CDS2 CRISPR knockout versus control sgRNA in human K562 leukemia cells: whole-cell proteome [1-251 of 503]

CDS2 makes CDP-diacylglycerol from phosphatidic acid, feeding the synthesis of phosphatidylinositol and mitochondrial phospholipids. K562, a chronic myeloid leukemia line grown in suspension, is one of the lines with little of the paralogue CDS1, so CDS2 loss is lethal to it. Cas9 cells carrying a CDS2 guide were compared with cells carrying a control guide.

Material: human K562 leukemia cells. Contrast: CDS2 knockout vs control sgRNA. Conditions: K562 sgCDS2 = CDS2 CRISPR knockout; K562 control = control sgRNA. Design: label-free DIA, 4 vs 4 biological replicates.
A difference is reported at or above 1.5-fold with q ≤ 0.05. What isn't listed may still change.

Of 6184 proteins compared, 293 were higher and 210 lower in “K562 sgCDS2” than in “K562 control”.

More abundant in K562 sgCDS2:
gene	name	factor	q
GDF15	Growth/differentiation factor 15	17-fold	7e-08
TIMP1	Metalloproteinase inhibitor 1	16-fold	2e-08
CCPG1	Cell cycle progression protein 1	7.9-fold	1e-07
HMGCS1	Hydroxymethylglutaryl-CoA synthase, cytoplasmic	6.7-fold	1e-10
SDC4	Syndecan-4	6.4-fold	0.0001
APOE	Apolipoprotein E	5.7-fold	1e-09
ITM2C	Integral membrane protein 2C	5.3-fold	8e-05
LDLR	Low-density lipoprotein receptor	5.2-fold	0.0001
NBR1	Next to BRCA1 gene 1 protein	5.1-fold	2e-05
PLAUR	Urokinase plasminogen activator surface receptor	4.9-fold	0.002
SQSTM1	Sequestosome-1	4.9-fold	8e-10
LTBP1	Latent-transforming growth factor beta-binding protein 1	4.6-fold	0.008
INHBE	Inhibin beta E chain	4.5-fold	2e-05
FAR1	Fatty acyl-CoA reductase 1	4.5-fold	3e-08
SQLE	Squalene monooxygenase	4.3-fold	6e-07
TMEM59	Transmembrane protein 59	4.3-fold	3e-05
IRAK2	Interleukin-1 receptor-associated kinase-like 2	4.3-fold	0.004
IFI16	Gamma-interferon-inducible protein 16	4.3-fold	3e-05
MCL1	Induced myeloid leukemia cell differentiation protein Mcl-1	4-fold	0.04
ITM2A	Integral membrane protein 2A	3.9-fold	0.0005
SEC14L1	SEC14-like protein 1	3.8-fold	0.004
STC2	Stanniocalcin-2	3.6-fold	0.02
DHCR24	Delta(24)-sterol reductase	3.5-fold	8e-08
METTL9	Protein-L-histidine N-pros-methyltransferase	3.5-fold	0.0002
DSG2	Desmoglein-2	3.4-fold	4e-06
RABAC1	Prenylated Rab acceptor protein 1	3.4-fold	4e-06
ALG14	UDP-N-acetylglucosamine transferase subunit ALG14	3.4-fold	0.03
ADAMTSL4	ADAMTS-like protein 4	3.3-fold	4e-05
SRGN	Serglycin	3.2-fold	2e-05
MFGE8	Lactadherin	3.2-fold	8e-07
TFPI	Tissue factor pathway inhibitor	3.2-fold	0.0002
CD44	CD44 antigen	3.2-fold	1e-05
NEU1	Sialidase-1	3.2-fold	1e-06
RNF149	E3 ubiquitin-protein ligase RNF149	3.1-fold	0.0006
LAPTM5	Lysosomal-associated transmembrane protein 5	3.1-fold	0.0001
APLP2	Amyloid beta precursor like protein 2	3.1-fold	8e-08
ECM1	Extracellular matrix protein 1	3.1-fold	4e-06
CLK1	Dual specificity protein kinase CLK1	3.1-fold	0.0003
CREG1	Protein CREG1	3.1-fold	0.001
HERPUD1	Homocysteine-responsive endoplasmic reticulum-resident ubiquitin-like domain member 1 protein	3-fold	6e-06
SLC20A1	Sodium-dependent phosphate transporter 1	3-fold	2e-06
SLC39A9	Zinc transporter ZIP9	3-fold	0.01
ITPRIP	Inositol 1,4,5-trisphosphate receptor-interacting protein	2.9-fold	0.0004
SALL2	Sal-like protein 2	2.9-fold	8e-05
NDFIP2	NEDD4 family-interacting protein 2	2.8-fold	1e-05
TMOD2	Tropomodulin-2	2.8-fold	0.004
LRP10	Low-density lipoprotein receptor-related protein 10	2.7-fold	1e-05
NDRG1	Protein NDRG1	2.7-fold	0.0008
CTSL	Procathepsin L	2.7-fold	3e-06
B2M	Beta-2-microglobulin	2.6-fold	0.01
SULT1C2	Sulfotransferase 1C2	2.6-fold	0.0004
ST6GALNAC1	Alpha-N-acetylgalactosaminide alpha-2,6-sialyltransferase 1	2.6-fold	0.003
FAM114A1	Protein NOXP20	2.6-fold	0.04
FAM3C	Protein FAM3C	2.6-fold	2e-07
SERINC1	Serine incorporator 1	2.6-fold	2e-06
ERG28	Ergosterol biosynthetic protein 28 homolog	2.5-fold	1e-06
NDUFA4	Cytochrome c oxidase subunit NDUFA4	2.5-fold	1e-06
TAX1BP1	Tax1-binding protein 1	2.5-fold	2e-06
CD69	Early activation antigen CD69	2.5-fold	0.0002
MDK	Midkine	2.5-fold	0.0001
NCOA4	Nuclear receptor coactivator 4	2.4-fold	8e-05
PNPLA2	Patatin-like phospholipase domain-containing protein 2	2.4-fold	2e-06
ATF3	Cyclic AMP-dependent transcription factor ATF-3	2.4-fold	0.002
ABHD5	1-acylglycerol-3-phosphate O-acyltransferase ABHD5	2.4-fold	0.004
MVK	Mevalonate kinase	2.3-fold	2e-06
PODN	Podocan	2.3-fold	0.004
TTC17	Tetratricopeptide repeat protein 17	2.3-fold	0.001
SCARB1	Scavenger receptor class B member 1	2.3-fold	7e-08
JUN	Transcription factor Jun	2.3-fold	0.001
CA1	Carbonic anhydrase 1	2.2-fold	8e-07
FASN	Fatty acid synthase	2.2-fold	4e-08
MAFF	Transcription factor MafF	2.2-fold	0.001
HSPA5	Endoplasmic reticulum chaperone BiP	2.2-fold	8e-08
HMGCR	3-hydroxy-3-methylglutaryl-coenzyme A reductase	2.2-fold	0.02
UBE2E3	Ubiquitin-conjugating enzyme E2 E3	2.2-fold	0.0002
PLEKHB2	Pleckstrin homology domain-containing family B member 2	2.2-fold	0.02
SARG	Specifically androgen-regulated gene protein	2.2-fold	0.0001
TMEM41B	Transmembrane protein 41B	2.2-fold	4e-06
NUCB1	Nucleobindin-1	2.2-fold	1e-06
SIL1	Nucleotide exchange factor SIL1	2.2-fold	2e-05
VMA12	Vacuolar ATPase assembly protein VMA12	2.2-fold	6e-07
SEC11C	Signal peptidase complex catalytic subunit SEC11C	2.1-fold	4e-06
TPRG1L	Tumor protein p63-regulated gene 1-like protein	2.1-fold	0.004
ACSS2	Acetyl-coenzyme A synthetase, cytoplasmic	2.1-fold	8e-08
FNDC3A	Fibronectin type-III domain-containing protein 3A	2.1-fold	0.003
MKRN1	E3 ubiquitin-protein ligase makorin-1	2.1-fold	0.02
CFH	Complement factor H	2.1-fold	0.006
POM121C	Nuclear envelope pore membrane protein POM 121C	2.1-fold	0.0002
CUEDC2	CUE domain-containing protein 2	2.1-fold	0.007
MTFR2	Mitochondrial fission regulator 2	2.1-fold	0.004
FN1	Fibronectin	2.1-fold	5e-05
GPAT3	Glycerol-3-phosphate acyltransferase 3	2.1-fold	1e-05
ATG2A	Autophagy-related protein 2 homolog A	2.1-fold	4e-05
PRKAB2	5'-AMP-activated protein kinase subunit beta-2	2.1-fold	0.02
BET1L	BET1-like protein	2-fold	2e-05
MSMO1	Methylsterol monooxygenase 1	2-fold	5e-06
NFE2L1	Endoplasmic reticulum membrane sensor NFE2L1	2-fold	0.02
COL6A3	Collagen alpha-3(VI) chain	2-fold	0.0002
SP6	Transcription factor Sp6	2-fold	0.0009
MAN1A1	Mannosyl-oligosaccharide 1,2-alpha-mannosidase IA	2-fold	3e-05
SRSF8	Serine/arginine-rich splicing factor 8	2-fold	0.0002
DHDDS	Dehydrodolichyl diphosphate synthase complex subunit DHDDS	2-fold	4e-05
NES	Nestin	2-fold	1e-06
KRT19	Keratin, type I cytoskeletal 19	2-fold	5e-07
TUSC3	Dolichyl-diphosphooligosaccharide--protein glycosyltransferase subunit TUSC3	2-fold	2e-05
CHSY1	Chondroitin sulfate synthase 1	2-fold	0.03
IFRD1	Interferon-related developmental regulator 1	2-fold	0.001
IVNS1ABP	Influenza virus NS1A-binding protein	1.9-fold	0.0006
PLCD1	1-phosphatidylinositol 4,5-bisphosphate phosphodiesterase delta-1	1.9-fold	8e-06
PCGF5	Polycomb group RING finger protein 5	1.9-fold	0.01
PRPF38B	Pre-mRNA-splicing factor 38B	1.9-fold	0.0008
COX7A2	Cytochrome c oxidase subunit 7A2, mitochondrial	1.9-fold	5e-05
GPR107	Protein GPR107	1.9-fold	0.0004
AMBRA1	Activating molecule in BECN1-regulated autophagy protein 1	1.9-fold	0.002
SMIM7	Small integral membrane protein 7	1.9-fold	0.0002
CYP51A1	Lanosterol 14-alpha demethylase	1.9-fold	2e-05
CKMT1A	Creatine kinase U-type, mitochondrial	1.8-fold	0.0005
NAB2	NGFI-A-binding protein 2	1.8-fold	2e-05
LSS	Lanosterol synthase	1.8-fold	3e-07
TRAM1	Translocating chain-associated membrane protein 1	1.8-fold	0.02
COL15A1	Collagen alpha-1(XV) chain	1.8-fold	0.003

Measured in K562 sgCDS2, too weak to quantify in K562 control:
gene	description	replicates detected
PIP5K1C	Phosphatidylinositol 4-phosphate 5-kinase type-1 gamma	4/4
LRP12	Low-density lipoprotein receptor-related protein 12	4/4
SERPINE1	Plasminogen activator inhibitor 1	4/4
UGCG	Ceramide glucosyltransferase	4/4
SOSTDC1	Sclerostin domain-containing protein 1	4/4
ITM2B	Integral membrane protein 2B	4/4
MICA	MHC class I polypeptide-related sequence A	4/4
AKAP12	A-kinase anchor protein 12	4/4
S100A16	Protein S100-A16	4/4

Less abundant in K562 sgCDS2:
gene	protein name	factor	q
CDS2	Phosphatidate cytidylyltransferase 2	35-fold	3e-06
FUNDC1	FUN14 domain-containing protein 1	10-fold	0.0002
CYP4V2	Cytochrome P450 4V2	8.5-fold	0.0003
UNC93B1	Protein unc-93 homolog B1	8-fold	0.0005
SLC38A10	Solute carrier family 38 member 10	3.8-fold	0.02
VHL	von Hippel-Lindau disease tumor suppressor	3.7-fold	4e-05
RILPL2	RILP-like protein 2	3.3-fold	0.0002
AKNA	Microtubule organization protein AKNA	3.1-fold	0.0003
CDT1	DNA replication factor Cdt1	3-fold	0.05
UNC5B	Netrin receptor UNC5B	3-fold	9e-05
HHEX	Hematopoietically-expressed homeobox protein HHEX	2.9-fold	0.003
TNFRSF8	Tumor necrosis factor receptor superfamily member 8	2.8-fold	8e-06
RFXAP	Regulatory factor X-associated protein	2.8-fold	0.0005
SELENOH	Selenoprotein H	2.7-fold	0.0007
ASDURF	ASNSD1 upstream open reading frame protein	2.7-fold	0.03
SEMA4C	Semaphorin-4C	2.7-fold	2e-05
PTP4A2	Protein tyrosine phosphatase type IVA 2	2.7-fold	0.0002
PIEZO1	Piezo-type mechanosensitive ion channel component 1	2.7-fold	8e-07
RNF130	E3 ubiquitin-protein ligase RNF130	2.6-fold	0.03
PCLAF	PCNA-associated factor	2.6-fold	0.01
FBXO45	F-box/SPRY domain-containing protein 1	2.6-fold	0.04
ATP13A2	Polyamine-transporting ATPase 13A2	2.6-fold	0.0004
NEBL	Nebulette	2.5-fold	0.0006
TMC6	Transmembrane channel-like protein 6	2.5-fold	0.0005
H2AC11/H2AC20/H2AC18/…	Histone H2A type 1	2.5-fold	0.004
PXMP2	Peroxisomal membrane protein 2	2.5-fold	6e-05
TMEM63A	Mechanosensitive cation channel TMEM63A	2.5-fold	3e-05
NT5C3A	Cytosolic 5'-nucleotidase 3A	2.5-fold	1e-05
NEK2	Serine/threonine-protein kinase Nek2	2.4-fold	0.02
BICRAL	BRD4-interacting chromatin-remodeling complex-associated protein-like	2.4-fold	0.003
PTRH1	Peptidyl-tRNA hydrolase	2.4-fold	0.004
MAP3K21	Mitogen-activated protein kinase kinase kinase 21	2.4-fold	0.04
DUS4L	tRNA-dihydrouridine(20a/20b) synthase [NAD(P)+]-like	2.4-fold	0.03
ESYT1	Extended synaptotagmin-1	2.3-fold	3e-08
NEMP1	Nuclear envelope integral membrane protein 1	2.3-fold	1e-06
EOGT	EGF domain-specific O-linked N-acetylglucosamine transferase	2.2-fold	0.002
UNC119B	Protein unc-119 homolog B	2.2-fold	3e-05
CTSH	Pro-cathepsin H	2.2-fold	4e-06
IQGAP3	Ras GTPase-activating-like protein IQGAP3	2.2-fold	0.0004
DENND6A	Protein DENND6A	2.2-fold	0.009
MOCOS	Molybdenum cofactor sulfurase	2.2-fold	0.0006
SLC41A3	Solute carrier family 41 member 3	2.2-fold	0.04
TFAP4	Transcription factor AP-4	2.2-fold	0.004
RNF34	E3 ubiquitin-protein ligase RNF34	2.2-fold	0.04
UBAC2	Ubiquitin-associated domain-containing protein 2	2.2-fold	3e-05
GPT2	Alanine aminotransferase 2	2.1-fold	0.005
KLF1	Krueppel-like factor 1	2.1-fold	0.003
ATF6B	Cyclic AMP-dependent transcription factor ATF-6 beta	2.1-fold	0.002
TDRKH	Tudor and KH domain-containing protein	2.1-fold	2e-05
CNPY2	Protein canopy homolog 2	2.1-fold	1e-07
ANXA3	Annexin A3	2.1-fold	9e-07
TRIM32	E3 ubiquitin-protein ligase TRIM32	2.1-fold	0.004
SLC1A4	Neutral amino acid transporter A	2.1-fold	3e-05
TPCN1	Two pore channel protein 1	2.1-fold	0.001
RASGRP2	RAS guanyl-releasing protein 2	2.1-fold	0.02
DIPK2A	Divergent protein kinase domain 2A	2-fold	0.03
MTCH1	Mitochondrial carrier homolog 1	2-fold	1e-05
ATP4A	Potassium-transporting ATPase alpha chain 1	2-fold	0.01
CDC42EP1	Cdc42 effector protein 1	2-fold	0.005
ENDOG	Endonuclease G, mitochondrial	2-fold	2e-06
UBE2G1	Ubiquitin-conjugating enzyme E2 G1	2-fold	0.008
POGLUT3	Protein O-glucosyltransferase 3	2-fold	0.0001
S100P	Protein S100-P	2-fold	2e-05
RNASET2	Ribonuclease T2	2-fold	0.002
MT2A/MT1G/MT1X	Metallothionein-2	1.9-fold	0.001
AP5B1	AP-5 complex subunit beta-1	1.9-fold	0.05
CD99L2	CD99 antigen-like protein 2	1.9-fold	0.03
SLC43A3	Equilibrative nucleobase transporter 1	1.9-fold	4e-06
SLC43A1	Large neutral amino acids transporter small subunit 3	1.9-fold	5e-06
PKMYT1	Membrane-associated tyrosine- and threonine-specific cdc2-inhibitory kinase	1.9-fold	3e-05
TRIM4	E3 ubiquitin-protein ligase TRIM4	1.9-fold	1e-05
SLC39A11	Zinc transporter ZIP11	1.9-fold	0.002
C19orf12	Protein C19orf12	1.9-fold	0.008
DTWD1	tRNA-uridine aminocarboxypropyltransferase 1	1.9-fold	0.0008
CASP2	Caspase-2	1.9-fold	0.0007
ESCO2	N-acetyltransferase ESCO2	1.9-fold	0.0002
MINPP1	Multiple inositol polyphosphate phosphatase 1	1.9-fold	6e-06
CPQ	Carboxypeptidase Q	1.9-fold	0.01
TCIRG1	V-type proton ATPase 116 kDa subunit a 3	1.9-fold	0.01
MCM10	Protein MCM10 homolog	1.9-fold	0.0007
NMRAL1	NmrA-like family domain-containing protein 1	1.9-fold	0.0004
RCN2	Reticulocalbin-2	1.8-fold	0.0002
SUMF2	Inactive C-alpha-formylglycine-generating enzyme 2	1.8-fold	2e-06
PSPH	Phosphoserine phosphatase	1.8-fold	3e-05
GIGYF1	GRB10-interacting GYF protein 1	1.8-fold	0.001
CCDC134	Coiled-coil domain-containing protein 134	1.8-fold	0.0002
PSMC3IP	Homologous-pairing protein 2 homolog	1.8-fold	0.006
FAM78A	Protein FAM78A	1.8-fold	0.04
FAM117A	Protein FAM117A	1.8-fold	0.0007
APH1A	Gamma-secretase subunit APH-1A	1.8-fold	0.006
TFR2	Transferrin receptor protein 2	1.8-fold	4e-05
PKN3	Serine/threonine-protein kinase N3	1.8-fold	0.004
STIM1	Stromal interaction molecule 1	1.8-fold	5e-06
PLCB2	1-phosphatidylinositol 4,5-bisphosphate phosphodiesterase beta-2	1.8-fold	0.02
NAT14	Probable N-acetyltransferase 14	1.8-fold	4e-05
PTGFRN	Prostaglandin F2 receptor negative regulator	1.8-fold	1e-05
TSEN15	tRNA-splicing endonuclease subunit Sen15	1.8-fold	5e-05
EME1	Structure-specific endonuclease subunit EME1	1.8-fold	0.01
UBXN10	UBX domain-containing protein 10	1.8-fold	0.009
ALDH1L2	Mitochondrial 10-formyltetrahydrofolate dehydrogenase	1.8-fold	1e-05
KCNH2	Voltage-gated inwardly rectifying potassium channel KCNH2	1.8-fold	0.05
FUNDC2	FUN14 domain-containing protein 2	1.8-fold	3e-06
HMGN2	Non-histone chromosomal protein HMG-17	1.8-fold	0.006
SLC31A1	High affinity copper uptake protein 1	1.8-fold	0.02
ARV1	Protein ARV1	1.8-fold	0.0005
COLGALT2	Procollagen galactosyltransferase 2	1.7-fold	6e-07
FAM241A	Uncharacterized protein FAM241A	1.7-fold	0.008
ERO1A	ERO1-like protein alpha	1.7-fold	1e-06
SGSM2	Small G protein signaling modulator 2	1.7-fold	0.0006
ATP13A3	Polyamine-transporting ATPase 13A3	1.7-fold	0.008
FBXO5	F-box only protein 5	1.7-fold	0.003
SPTBN2	Spectrin beta chain, non-erythrocytic 2	1.7-fold	0.001
TMEM161A	Transmembrane protein 161A	1.7-fold	0.0008
HELLS	Lymphoid-specific helicase	1.7-fold	0.003
TPM2	Tropomyosin beta chain	1.7-fold	0.02
TBC1D31	TBC1 domain family member 31	1.7-fold	0.03
PTPRS	Receptor-type tyrosine-protein phosphatase S	1.7-fold	0.02
THEMIS2	Protein THEMIS2	1.7-fold	0.02
GALC	Galactocerebrosidase	1.7-fold	0.001
RBCK1	RanBP-type and C3HC4-type zinc finger-containing protein 1	1.7-fold	0.03
CDK4	Cyclin-dependent kinase 4	1.7-fold	0.002

Cholesterol supply proteins (HMGCS1, SQLE, DHCR24, LDLR, APOE) rise together with the stress-induced secreted factor GDF15 and the autophagy receptors SQSTM1 and NBR1. Several secreted or adhesion proteins not typical of a suspension leukemia line also increase, including TIMP1, FN1 and SERPINE1, the last detected only in knockout cells. The knockout population is an edited pool under lethal stress, so part of the change may reflect cell death.